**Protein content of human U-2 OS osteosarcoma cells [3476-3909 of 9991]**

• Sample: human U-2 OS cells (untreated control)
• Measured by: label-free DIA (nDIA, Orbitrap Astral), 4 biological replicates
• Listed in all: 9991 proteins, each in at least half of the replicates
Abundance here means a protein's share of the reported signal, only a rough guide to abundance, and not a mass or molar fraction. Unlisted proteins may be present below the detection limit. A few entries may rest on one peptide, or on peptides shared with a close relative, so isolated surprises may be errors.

ZNF622 (Cytoplasmic 60S subunit biogenesis factor ZNF622): 36 ppm; CBL (E3 ubiquitin-protein ligase CBL): 36 ppm; GNPDA2 (Glucosamine-6-phosphate deaminase 2): 36 ppm; PATL1 (Protein PAT1 homolog 1): 36 ppm; GCA (Grancalcin): 36 ppm; KIAA1217 (Sickle tail protein homolog): 36 ppm; GOLGB1 (Golgin subfamily B member 1): 36 ppm; UFSP2 (Ufm1-specific protease 2): 36 ppm; ACYP1 (Acylphosphatase-1): 36 ppm; RAB11FIP1 (Rab11 family-interacting protein 1): 36 ppm; SLC67A1 (Solute carrier family 67 member A1): 36 ppm; SNX15 (Sorting nexin-15): 36 ppm; JMJD6 (Bifunctional arginine demethylase and lysyl-hydroxylase JMJD6): 36 ppm; LEMD2 (LEM domain-containing protein 2): 36 ppm; LDLRAP1 (Low density lipoprotein receptor adapter protein 1): 36 ppm; MRPS11 (Small ribosomal subunit protein uS11m): 36 ppm; CLIC5 (Chloride intracellular channel protein 5): 36 ppm; SIRPB1 (Signal-regulatory protein beta-1): 36 ppm; TMUB1 (Transmembrane and ubiquitin-like domain-containing protein 1): 36 ppm; MPDZ (Multiple PDZ domain protein): 36 ppm; NFASC (Neurofascin): 36 ppm; MAN2A1 (Alpha-mannosidase 2): 36 ppm; LAMB3 (Laminin subunit beta-3): 36 ppm; GATD1 (Glutamine amidotransferase-like class 1 domain-containing protein 1): 36 ppm; MMGT1 (ER membrane protein complex subunit 5): 36 ppm; RCOR1 (REST corepressor 1): 36 ppm; NME3 (Nucleoside diphosphate kinase 3): 36 ppm; GABARAPL1 (Gamma-aminobutyric acid receptor-associated protein-like 1): 36 ppm.
COMMD10 (COMM domain-containing protein 10): 36 ppm; SQLE (Squalene monooxygenase): 36 ppm; RPS19BP1 (Active regulator of SIRT1): 36 ppm; ANAPC1 (Anaphase-promoting complex subunit 1): 36 ppm; LRWD1 (Leucine-rich repeat and WD repeat-containing protein 1): 36 ppm; TARBP2 (RISC-loading complex subunit TARBP2): 35 ppm; ID1 (DNA-binding protein inhibitor ID-1): 35 ppm; IFITM3 (Interferon-induced transmembrane protein 3): 35 ppm; DUSP12 (Dual specificity protein phosphatase 12): 35 ppm; TCAF1 (TRPM8 channel-associated factor 1): 35 ppm; MICALL1 (MICAL-like protein 1): 35 ppm; INTS13 (Integrator complex subunit 13): 35 ppm; RNF40 (E3 ubiquitin-protein ligase BRE1B): 35 ppm; CDH13 (Cadherin-13): 35 ppm; RBM33 (RNA-binding protein 33): 35 ppm; ARIH1 (E3 ubiquitin-protein ligase ARIH1): 35 ppm; SPATS2 (Spermatogenesis-associated serine-rich protein 2): 35 ppm; ARFGAP3 (ADP-ribosylation factor GTPase-activating protein 3): 35 ppm; EIF2AK4 (eIF-2-alpha kinase GCN2): 35 ppm; DMAP1 (DNA methyltransferase 1-associated protein 1): 35 ppm; HDHD2 (Haloacid dehalogenase-like hydrolase domain-containing protein 2): 35 ppm; NFIB (Nuclear factor 1 B-type): 35 ppm; ITSN1 (Intersectin-1): 35 ppm; CMTR1 (Cap-specific mRNA (nucleoside-2'-O-)-methyltransferase 1): 35 ppm; RBM7 (RNA-binding protein 7): 35 ppm; HMGN5 (High mobility group nucleosome-binding domain-containing protein 5): 35 ppm; DTX3L (E3 ubiquitin-protein ligase DTX3L): 35 ppm; SURF6 (Surfeit locus protein 6): 35 ppm.
MBD3 (Methyl-CpG-binding domain protein 3): 35 ppm; RPRD2 (Regulation of nuclear pre-mRNA domain-containing protein 2): 35 ppm; SETD7 (Histone-lysine N-methyltransferase SETD7): 35 ppm; ZNF598 (E3 ubiquitin-protein ligase ZNF598): 35 ppm; DNAJB12 (DnaJ homolog subfamily B member 12): 35 ppm; SCYL1 (N-terminal kinase-like protein): 35 ppm; PRKAR2B (cAMP-dependent protein kinase type II-beta regulatory subunit): 35 ppm; GABPA (GA-binding protein alpha chain): 35 ppm; HELLS (Lymphoid-specific helicase): 35 ppm; YY1 (Transcriptional repressor protein YY1): 35 ppm; TIMM8B (Mitochondrial import inner membrane translocase subunit Tim8 B): 35 ppm; WDR75 (WD repeat-containing protein 75): 35 ppm; NUDT2 (Bis(5'-nucleosyl)-tetraphosphatase [asymmetrical]): 35 ppm; CREBBP (CREB-binding protein): 35 ppm; RIC8B (Chaperone Ric-8B): 35 ppm; ALG3 (Dol-P-Man:Man(5)GlcNAc(2)-PP-Dol alpha-1,3-mannosyltransferase): 35 ppm; CCNB1 (G2/mitotic-specific cyclin-B1): 35 ppm; ACADL (Long-chain specific acyl-CoA dehydrogenase, mitochondrial): 35 ppm; CAVIN2 (Caveolae-associated protein 2): 35 ppm; GEMIN6 (Gem-associated protein 6): 35 ppm; TMEM205 (Transmembrane protein 205): 35 ppm; UTP11 (Probable U3 small nucleolar RNA-associated protein 11): 35 ppm; DCUN1D5 (DCN1-like protein 5): 35 ppm; RIMOC1 (RAB7A-interacting MON1-CCZ1 complex subunit 1): 35 ppm; ANKRD28 (Serine/threonine-protein phosphatase 6 regulatory ankyrin repeat subunit A): 35 ppm; TNS1 (Tensin-1): 35 ppm; REPS1 (RalBP1-associated Eps domain-containing protein 1): 35 ppm; TEAD1 (Transcriptional enhancer factor TEF-1): 35 ppm.
CDKAL1 (Threonylcarbamoyladenosine tRNA methylthiotransferase): 35 ppm; AK6 (Adenylate kinase isoenzyme 6): 35 ppm; ARFGEF2 (Brefeldin A-inhibited guanine nucleotide-exchange protein 2): 35 ppm; CENPB (Major centromere autoantigen B): 35 ppm; TRAPPC1 (Trafficking protein particle complex subunit 1): 35 ppm; SLC27A1 (Long-chain fatty acid transport protein 1): 35 ppm; ORC5 (Origin recognition complex subunit 5): 35 ppm; MFF (Mitochondrial fission factor): 35 ppm; PPP2R2D (Serine/threonine-protein phosphatase 2A 55 kDa regulatory subunit B delta isoform): 35 ppm; USP48 (Ubiquitin carboxyl-terminal hydrolase 48): 35 ppm; CHCHD5 (Coiled-coil-helix-coiled-coil-helix domain-containing protein 5): 35 ppm; INTS3 (Integrator complex subunit 3): 35 ppm; NDUFB6 (NADH dehydrogenase [ubiquinone] 1 beta subcomplex subunit 6): 35 ppm; GSK3A (Glycogen synthase kinase-3 alpha): 35 ppm; TBC1D5 (TBC1 domain family member 5): 35 ppm; SVIL (Supervillin): 35 ppm; AGPAT3 (1-acyl-sn-glycerol-3-phosphate acyltransferase gamma): 35 ppm; GPT2 (Alanine aminotransferase 2): 35 ppm; HMMR (Hyaluronan mediated motility receptor): 35 ppm; EPN1 (Epsin-1): 35 ppm; CDCA8 (Borealin): 34 ppm; MMTAG2 (Multiple myeloma tumor-associated protein 2): 34 ppm; UBR7 (Putative E3 ubiquitin-protein ligase UBR7): 34 ppm; UBXN4 (UBX domain-containing protein 4): 34 ppm; CLIP2 (CAP-Gly domain-containing linker protein 2): 34 ppm; LGALSL (Galectin-related protein): 34 ppm; ATP6V1D (V-type proton ATPase subunit D): 34 ppm; INIP (SOSS complex subunit C): 34 ppm.
GON7 (EKC/KEOPS complex subunit GON7): 34 ppm; RIF1 (Telomere-associated protein RIF1): 34 ppm; CXCL14 (C-X-C motif chemokine 14): 34 ppm; MPHOSPH10 (U3 small nucleolar ribonucleoprotein protein MPP10): 34 ppm; STX8 (Syntaxin-8): 34 ppm; PIK3R4 (Phosphoinositide 3-kinase regulatory subunit 4): 34 ppm; GMPR2 (GMP reductase 2): 34 ppm; INPPL1 (Phosphatidylinositol 3,4,5-trisphosphate 5-phosphatase 2): 34 ppm; RNASEH2C (Ribonuclease H2 subunit C): 34 ppm; HIF1AN (Hypoxia-inducible factor 1-alpha inhibitor): 34 ppm; DBT (Lipoamide acyltransferase component of branched-chain alpha-keto acid dehydrogenase complex, mitochondrial): 34 ppm; DOCK8 (Dedicator of cytokinesis protein 8): 34 ppm; GSKIP (GSK3B-interacting protein): 34 ppm; LIX1L (LIX1-like protein): 34 ppm; DDX31 (ATP-dependent DNA helicase DDX31): 34 ppm; ADGRE5 (Adhesion G protein-coupled receptor E5): 34 ppm; C17orf75 (Protein Njmu-R1): 34 ppm; SLC1A4 (Neutral amino acid transporter A): 34 ppm; STK39 (STE20/SPS1-related proline-alanine-rich protein kinase): 34 ppm; ORC2 (Origin recognition complex subunit 2): 34 ppm; ARHGDIB (Rho GDP-dissociation inhibitor 2): 34 ppm; RRAGB (Ras-related GTP-binding protein B): 34 ppm; FN3KRP (Ketosamine-3-kinase): 34 ppm; STK3 (Serine/threonine-protein kinase 3): 34 ppm; TRMT1 (tRNA (guanine(26)-N(2))-dimethyltransferase): 34 ppm; ERMP1 (Endoplasmic reticulum metallopeptidase 1): 34 ppm; ARHGAP29 (Rho GTPase-activating protein 29): 34 ppm; PXMP2 (Peroxisomal membrane protein 2): 34 ppm.
SMG8 (Nonsense-mediated mRNA decay factor SMG8): 34 ppm; LLPH (Protein LLP homolog): 34 ppm; CUX1 (Homeobox protein cut-like 1): 34 ppm; M6PR (Cation-dependent mannose-6-phosphate receptor): 34 ppm; POLR1B (DNA-directed RNA polymerase I subunit RPA2): 34 ppm; OSBPL3 (Oxysterol-binding protein-related protein 3): 34 ppm; MFAP1 (Microfibrillar-associated protein 1): 34 ppm; CPA4 (Carboxypeptidase A4): 34 ppm; CRNKL1 (Crooked neck-like protein 1): 34 ppm; NDUFA7 (NADH dehydrogenase [ubiquinone] 1 alpha subcomplex subunit 7): 34 ppm; PLCD3 (1-phosphatidylinositol 4,5-bisphosphate phosphodiesterase delta-3): 34 ppm; URB1 (Nucleolar pre-ribosomal-associated protein 1): 34 ppm; CDC16 (Cell division cycle protein 16 homolog): 34 ppm; PNKP (Bifunctional polynucleotide phosphatase/kinase): 34 ppm; MVB12A (Multivesicular body subunit 12A): 34 ppm; RPS6KA1 (Ribosomal protein S6 kinase alpha-1): 34 ppm; FITM2 (Acyl-coenzyme A diphosphatase FITM2): 34 ppm; CENPC (Centromere protein C): 34 ppm; MRPS21 (Small ribosomal subunit protein bS21m): 34 ppm; ARRB1 (Beta-arrestin-1): 34 ppm; CDKN2AIP (CDKN2A-interacting protein): 34 ppm; TIMM23 (Mitochondrial import inner membrane translocase subunit Tim23): 34 ppm; CHD1 (Chromodomain-helicase-DNA-binding protein 1): 34 ppm; HMG20A (High mobility group protein 20A): 34 ppm; OGFOD1 (Prolyl 3-hydroxylase OGFOD1): 33 ppm; VPS33B (Vacuolar protein sorting-associated protein 33B): 33 ppm; HMGCL (Hydroxymethylglutaryl-CoA lyase, mitochondrial): 33 ppm; LPCAT1 (Lysophosphatidylcholine acyltransferase 1): 33 ppm.
MOB1A (MOB kinase activator 1A): 33 ppm; ZC3H18 (Zinc finger CCCH domain-containing protein 18): 33 ppm; SAP130 (Histone deacetylase complex subunit SAP130): 33 ppm; TLE3 (Transducin-like enhancer protein 3): 33 ppm; DENND10P1 (Putative DENN domain-containing protein 10 B): 33 ppm; CKMT1A (Creatine kinase U-type, mitochondrial): 33 ppm; TBC1D13 (TBC1 domain family member 13): 33 ppm; WDR48 (WD repeat-containing protein 48): 33 ppm; PALM (Paralemmin-1): 33 ppm; CCNK (Cyclin-K): 33 ppm; RANBP17 (Ran-binding protein 17): 33 ppm; VPS33A (Vacuolar protein sorting-associated protein 33A): 33 ppm; POLR3E (DNA-directed RNA polymerase III subunit RPC5): 33 ppm; PLEKHA5 (Pleckstrin homology domain-containing family A member 5): 33 ppm; ZPR1 (Zinc finger protein ZPR1): 33 ppm; ATL1 (Atlastin-1): 33 ppm; ADO (2-aminoethanethiol dioxygenase): 33 ppm; MRPS30 (Large ribosomal subunit protein mL65): 33 ppm; GTF2A1 (Transcription initiation factor IIA subunit 1): 33 ppm; SEC24A (Protein transport protein Sec24A): 33 ppm; DCTN5 (Dynactin subunit 5): 33 ppm; CDK5 (Cyclin-dependent kinase 5): 33 ppm; RBPJ (Recombining binding protein suppressor of hairless): 33 ppm; NUDT4B (Diphosphoinositol polyphosphate phosphohydrolase NUDT4B): 33 ppm; DCUN1D4 (DCN1-like protein 4): 33 ppm; IRF2BP1 (Interferon regulatory factor 2-binding protein 1): 33 ppm; TRAF2 (TNF receptor-associated factor 2): 33 ppm; KIF1B (Kinesin-like protein KIF1B): 33 ppm.
DERL2 (Derlin-2): 33 ppm; WDR4 (tRNA (guanine-N(7)-)-methyltransferase non-catalytic subunit WDR4): 33 ppm; DCAF7 (DDB1- and CUL4-associated factor 7): 33 ppm; ADAM17 (Disintegrin and metalloproteinase domain-containing protein 17): 33 ppm; STK10 (Serine/threonine-protein kinase 10): 33 ppm; POLR3C (DNA-directed RNA polymerase III subunit RPC3): 33 ppm; PAK4 (Serine/threonine-protein kinase PAK 4): 33 ppm; PXDN (Peroxidasin homolog): 33 ppm; SRBD1 (S1 RNA-binding domain-containing protein 1): 33 ppm; APOO (MICOS complex subunit MIC26): 33 ppm; VPS36 (Vacuolar protein-sorting-associated protein 36): 33 ppm; STARD7 (StAR-related lipid transfer protein 7, mitochondrial): 33 ppm; SDF2 (Stromal cell-derived factor 2): 33 ppm; H3C15 (Histone H3.2): 33 ppm; SSH3 (Protein phosphatase Slingshot homolog 3): 33 ppm; FANCD2 (Fanconi anemia group D2 protein): 33 ppm; PPIG (Peptidyl-prolyl cis-trans isomerase G): 33 ppm; TRIAP1 (TP53-regulated inhibitor of apoptosis 1): 33 ppm; ZWILCH (Protein zwilch homolog): 33 ppm; MRPS18A (Large ribosomal subunit protein mL66): 33 ppm; TENM3 (Teneurin-3): 33 ppm; MAPRE3 (Microtubule-associated protein RP/EB family member 3): 33 ppm; MRPS33 (Small ribosomal subunit protein mS33): 33 ppm; RBM19 (Probable RNA-binding protein 19): 33 ppm; TSPYL5 (Testis-specific Y-encoded-like protein 5): 33 ppm; SREK1 (Splicing regulatory glutamine/lysine-rich protein 1): 33 ppm; RAB43 (Ras-related protein Rab-43): 33 ppm; FUCA1 (Tissue alpha-L-fucosidase): 33 ppm.
ZC3H4 (Zinc finger CCCH domain-containing protein 4): 33 ppm; MFSD10 (Major facilitator superfamily domain-containing protein 10): 33 ppm; MPZL1 (Myelin protein zero-like protein 1): 33 ppm; DNAAF10 (Dynein axonemal assembly factor 10): 33 ppm; UBE3C (Ubiquitin-protein ligase E3C): 33 ppm; WDR70 (WD repeat-containing protein 70): 33 ppm; KYAT1 (Kynurenine--oxoglutarate transaminase 1): 33 ppm; ARHGEF18 (Rho guanine nucleotide exchange factor 18): 32 ppm; TONSL (Tonsoku-like protein): 32 ppm; B4GALT1 (Beta-1,4-galactosyltransferase 1): 32 ppm; UBE2Q1 (Ubiquitin-conjugating enzyme E2 Q1): 32 ppm; MRPS18B (Small ribosomal subunit protein mS40): 32 ppm; MTX1 (Metaxin-1): 32 ppm; FLYWCH2 (FLYWCH family member 2): 32 ppm; JAGN1 (Protein jagunal homolog 1): 32 ppm; DAB2 (Disabled homolog 2): 32 ppm; MEF2D (Myocyte-specific enhancer factor 2D): 32 ppm; FNTA (Protein farnesyltransferase/geranylgeranyltransferase type-1 subunit alpha): 32 ppm; XRN1 (5'-3' exoribonuclease 1): 32 ppm; HPF1 (Histone PARylation factor 1): 32 ppm; SSR3 (Translocon-associated protein subunit gamma): 32 ppm; RXRB (Retinoic acid receptor RXR-beta): 32 ppm; ATXN2 (Ataxin-2): 32 ppm; BPTF (Nucleosome-remodeling factor subunit BPTF): 32 ppm; URB2 (Unhealthy ribosome biogenesis protein 2 homolog): 32 ppm; CLCC1 (Chloride channel CLIC-like protein 1): 32 ppm; TRIOBP (TRIO and F-actin-binding protein): 32 ppm; TERF2IP (Telomeric repeat-binding factor 2-interacting protein 1): 32 ppm.
DUS2 (tRNA-dihydrouridine(20) synthase [NAD(P)+]-like): 32 ppm; NOL10 (Nucleolar protein 10): 32 ppm; YEATS4 (YEATS domain-containing protein 4): 32 ppm; KNSTRN (Small kinetochore-associated protein): 32 ppm; IBA57 (Iron-sulfur cluster assembly factor IBA57, mitochondrial): 32 ppm; TFIP11 (Tuftelin-interacting protein 11): 32 ppm; CHAF1B (Chromatin assembly factor 1 subunit B): 32 ppm; TBL1X (F-box-like/WD repeat-containing protein TBL1X): 32 ppm; ATRAID (All-trans retinoic acid-induced differentiation factor): 32 ppm; CKM (Creatine kinase M-type): 32 ppm; POLE (DNA polymerase epsilon catalytic subunit A): 32 ppm; MPI (Mannose-6-phosphate isomerase): 32 ppm; NTM (Neurotrimin): 32 ppm; FBXO7 (F-box only protein 7): 32 ppm; NIT1 (Deaminated glutathione amidase): 32 ppm; HSPA12A (Heat shock 70 kDa protein 12A): 32 ppm; KGD4 (Alpha-ketoglutarate dehydrogenase component 4): 32 ppm; SPARC (SPARC): 32 ppm; FAM186A (Protein FAM186A): 32 ppm, found in 3 of 4; WDFY1 (WD repeat and FYVE domain-containing protein 1): 32 ppm; SCLY (Selenocysteine lyase): 32 ppm; FUNDC2 (FUN14 domain-containing protein 2): 32 ppm; DNAJB4 (DnaJ homolog subfamily B member 4): 32 ppm; TRMT1L (tRNA (guanine(27)-N(2))-dimethyltransferase): 32 ppm; TANGO2 (Transport and Golgi organization protein 2 homolog): 32 ppm; CLASP2 (CLIP-associating protein 2): 32 ppm; FNTB (Protein farnesyltransferase subunit beta): 32 ppm; RAD18 (E3 ubiquitin-protein ligase RAD18): 32 ppm.
ADNP2 (Activity-dependent neuroprotector homeobox protein 2): 32 ppm; MAN2B1 (Lysosomal alpha-mannosidase): 32 ppm; STARD13 (StAR-related lipid transfer protein 13): 32 ppm; PTPN14 (Tyrosine-protein phosphatase non-receptor type 14): 32 ppm; PHYHIP (Phytanoyl-CoA hydroxylase-interacting protein): 32 ppm; MIER1 (Mesoderm induction early response protein 1): 32 ppm; NKRF (NF-kappa-B-repressing factor): 32 ppm; L1RE1 (LINE-1 retrotransposable element ORF1 protein): 32 ppm; VWA8 (von Willebrand factor A domain-containing protein 8): 32 ppm; PIP4K2B (Phosphatidylinositol 5-phosphate 4-kinase type-2 beta): 32 ppm; MAGOH (Protein mago nashi homolog): 31 ppm; SLC25A4 (ADP/ATP translocase 1): 31 ppm; THOC5 (THO complex subunit 5): 31 ppm; PRC1 (Protein regulator of cytokinesis 1): 31 ppm; CSNK1E (Casein kinase I isoform epsilon): 31 ppm; NCBP3 (Nuclear cap-binding protein subunit 3): 31 ppm; LRRC8A (Volume-regulated anion channel subunit LRRC8A): 31 ppm; LDAH (Lipid droplet-associated hydrolase): 31 ppm; TOX4 (TOX high mobility group box family member 4): 31 ppm; SULT1A1 (Sulfotransferase 1A1): 31 ppm; ASCC3 (Activating signal cointegrator 1 complex subunit 3): 31 ppm; CTDP1 (RNA polymerase II subunit A C-terminal domain phosphatase): 31 ppm; BCKDK (Branched-chain alpha-ketoacid dehydrogenase kinase): 31 ppm; MOB4 (MOB-like protein phocein): 31 ppm; CHAC2 (Glutathione-specific gamma-glutamylcyclotransferase 2): 31 ppm; INTS7 (Integrator complex subunit 7): 31 ppm; IKBKG (NF-kappa-B essential modulator): 31 ppm; COMMD9 (COMM domain-containing protein 9): 31 ppm.
CHD8 (Chromodomain-helicase-DNA-binding protein 8): 31 ppm; LLGL1 (Lethal(2) giant larvae protein homolog 1): 31 ppm; RCC1L (RCC1-like G exchanging factor-like protein): 31 ppm; PTGR2 (Prostaglandin reductase 2): 31 ppm; WDHD1 (WD repeat and HMG-box DNA-binding protein 1): 31 ppm; NOP14 (Nucleolar protein 14): 31 ppm; TXNDC9 (Thioredoxin domain-containing protein 9): 31 ppm; CCDC9B (Coiled-coil domain-containing protein 9B): 31 ppm; ARID1B (AT-rich interactive domain-containing protein 1B): 31 ppm; CANT1 (Soluble calcium-activated nucleotidase 1): 31 ppm; DNAJB6 (DnaJ homolog subfamily B member 6): 31 ppm; DDX24 (ATP-dependent RNA helicase DDX24): 31 ppm; MBD2 (Methyl-CpG-binding domain protein 2): 31 ppm; OAS3 (2'-5'-oligoadenylate synthase 3): 31 ppm; RUSF1 (RUS family member 1): 31 ppm; PTPN2 (Tyrosine-protein phosphatase non-receptor type 2): 31 ppm; ALG5 (Dolichyl-phosphate beta-glucosyltransferase): 31 ppm; PLEKHO2 (Pleckstrin homology domain-containing family O member 2): 31 ppm; ZMYM3 (Zinc finger MYM-type protein 3): 31 ppm; POGLUT3 (Protein O-glucosyltransferase 3): 31 ppm; TELO2 (Telomere length regulation protein TEL2 homolog): 31 ppm; ARMCX1 (Armadillo repeat-containing X-linked protein 1): 31 ppm; HEXIM1 (Protein HEXIM1): 31 ppm; SLC38A2 (Sodium-coupled neutral amino acid symporter 2): 31 ppm; FAT3 (Protocadherin Fat 3): 31 ppm; ORC6 (Origin recognition complex subunit 6): 31 ppm; NSA2 (Ribosome biogenesis protein NSA2 homolog): 31 ppm; UBE2E2 (Ubiquitin-conjugating enzyme E2 E2): 31 ppm.
PRKACA (cAMP-dependent protein kinase catalytic subunit alpha): 31 ppm; NOP10 (H/ACA ribonucleoprotein complex subunit 3): 31 ppm; NCOR2 (Nuclear receptor corepressor 2): 31 ppm; TRAPPC4 (Trafficking protein particle complex subunit 4): 31 ppm; NADK2 (NAD kinase 2, mitochondrial): 31 ppm; PBXIP1 (Pre-B-cell leukemia transcription factor-interacting protein 1): 31 ppm; POLR3F (DNA-directed RNA polymerase III subunit RPC6): 31 ppm; AP2A2 (AP-2 complex subunit alpha-2): 31 ppm; GPATCH4 (G patch domain-containing protein 4): 31 ppm; SLC35F6 (Solute carrier family 35 member F6): 31 ppm; JUND (Transcription factor JunD): 31 ppm; CDC42BPB (Serine/threonine-protein kinase MRCK beta): 31 ppm; MAP2K3 (Dual specificity mitogen-activated protein kinase kinase 3): 31 ppm; CDC42EP1 (Cdc42 effector protein 1): 31 ppm; ATXN3 (Ataxin-3): 31 ppm; AKT2 (RAC-beta serine/threonine-protein kinase): 31 ppm; BCKDHA (2-oxoisovalerate dehydrogenase subunit alpha, mitochondrial): 31 ppm; COA7 (Cytochrome c oxidase assembly factor 7): 31 ppm; TXN2 (Thioredoxin, mitochondrial): 31 ppm; ABHD16A (Phosphatidylserine lipase ABHD16A): 31 ppm; PEX5 (Peroxisomal targeting signal 1 receptor): 31 ppm; UBTD1 (Ubiquitin domain-containing protein 1): 31 ppm; FOXK2 (Forkhead box protein K2): 31 ppm; ZC2HC1A (Zinc finger C2HC domain-containing protein 1A): 31 ppm; CNPY4 (Protein canopy homolog 4): 31 ppm; MTFP1 (Mitochondrial fission process protein 1): 31 ppm; PSMG3 (Proteasome assembly chaperone 3): 30 ppm; RBM26 (RNA-binding protein 26): 30 ppm.
ALKBH5 (RNA demethylase ALKBH5): 30 ppm; CFAP298 (Cilia- and flagella-associated protein 298): 30 ppm; VPS35L (VPS35 endosomal protein-sorting factor-like): 30 ppm; ARFIP2 (Arfaptin-2): 30 ppm; NAT14 (Probable N-acetyltransferase 14): 30 ppm; EIPR1 (EARP and GARP complex-interacting protein 1): 30 ppm; STRN4 (Striatin-4): 30 ppm; ZNF281 (Zinc finger protein 281): 30 ppm; COMMD8 (COMM domain-containing protein 8): 30 ppm; CEP250 (Centrosome-associated protein CEP250): 30 ppm; GTPBP1 (GTP-binding protein 1): 30 ppm; STAT2 (Signal transducer and activator of transcription 2): 30 ppm; BUD23 (18S rRNA (guanine-N(7))-methyltransferase): 30 ppm; B3GAT3 (Galactosylgalactosylxylosylprotein 3-beta-glucuronosyltransferase 3): 30 ppm; PPP4R3B (Serine/threonine-protein phosphatase 4 regulatory subunit 3B): 30 ppm; RASA1 (Ras GTPase-activating protein 1): 30 ppm; ERCC2 (General transcription and DNA repair factor IIH helicase subunit XPD): 30 ppm; TERF2 (Telomeric repeat-binding factor 2): 30 ppm; PLS1 (Plastin-1): 30 ppm; CHMP1B (Charged multivesicular body protein 1b): 30 ppm; PMM1 (Phosphomannomutase 1): 30 ppm; POLR1F (DNA-directed RNA polymerase I subunit RPA43): 30 ppm; IQGAP3 (Ras GTPase-activating-like protein IQGAP3): 30 ppm; RBBP9 (Serine hydrolase RBBP9): 30 ppm; QPCTL (Glutaminyl-peptide cyclotransferase-like protein): 30 ppm; NDE1 (Nuclear distribution protein nudE homolog 1): 30 ppm; LARP4B (La-related protein 4B): 30 ppm; SPART (Spartin): 30 ppm.
CC2D1A (Coiled-coil and C2 domain-containing protein 1A): 30 ppm; SSU72 (RNA polymerase II subunit A C-terminal domain phosphatase SSU72): 30 ppm; C5orf22 (UPF0489 protein C5orf22): 30 ppm; CLN6 (Ceroid-lipofuscinosis neuronal protein 6): 30 ppm; LAMTOR2 (Ragulator complex protein LAMTOR2): 30 ppm; SNX29 (Sorting nexin-29): 30 ppm; CCZ1B/CCZ1 (Vacuolar fusion protein CCZ1 homolog B): 30 ppm; TMEM97 (Sigma intracellular receptor 2): 30 ppm; RWDD4 (RWD domain-containing protein 4): 30 ppm; PDCL (Phosducin-like protein): 30 ppm; SEL1L (Protein sel-1 homolog 1): 30 ppm; RPP38 (Ribonuclease P protein subunit p38): 30 ppm; TBC1D24 (TBC1 domain family member 24): 30 ppm; MDP1 (Magnesium-dependent phosphatase 1): 30 ppm; PTER (N-acetyltaurine hydrolase): 30 ppm; RIDA (2-iminobutanoate/2-iminopropanoate deaminase): 30 ppm; CTDSPL2 (CTD small phosphatase-like protein 2): 30 ppm; MIPEP (Mitochondrial intermediate peptidase): 30 ppm; OSBPL8 (Oxysterol-binding protein-related protein 8): 30 ppm; MB21D2 (Nucleotidyltransferase MB21D2): 30 ppm; PWP1 (Periodic tryptophan protein 1 homolog): 30 ppm; ADPGK (ADP-dependent glucokinase): 30 ppm; ITPR3 (Inositol 1,4,5-trisphosphate-gated calcium channel ITPR3): 30 ppm; SLC33A1 (Acetyl-coenzyme A transporter 1): 30 ppm; PLEKHM2 (Pleckstrin homology domain-containing family M member 2): 30 ppm; ANKRD52 (Serine/threonine-protein phosphatase 6 regulatory ankyrin repeat subunit C): 30 ppm; CCDC86 (Coiled-coil domain-containing protein 86): 30 ppm; OASL (2'-5'-oligoadenylate synthase-like protein): 30 ppm.
TMEM106B (Transmembrane protein 106B): 30 ppm; TCIRG1 (V-type proton ATPase 116 kDa subunit a 3): 30 ppm; TGFBI (Transforming growth factor-beta-induced protein ig-h3): 30 ppm; GOLPH3L (Golgi phosphoprotein 3-like): 30 ppm; BAZ1A (Bromodomain adjacent to zinc finger domain protein 1A): 30 ppm; PEX11B (Peroxisomal membrane protein 11B): 30 ppm; NLRP2 (NACHT, LRR and PYD domains-containing protein 2): 30 ppm; UBE2A (Ubiquitin-conjugating enzyme E2 A): 30 ppm; MMS22L (Protein MMS22-like): 30 ppm; BAG5 (BAG family molecular chaperone regulator 5): 30 ppm; ZNF280C (Zinc finger protein 280C): 30 ppm; SOS1 (Son of sevenless homolog 1): 30 ppm; FSD1 (Fibronectin type III and SPRY domain-containing protein 1): 30 ppm; DOCK5 (Dedicator of cytokinesis protein 5): 30 ppm.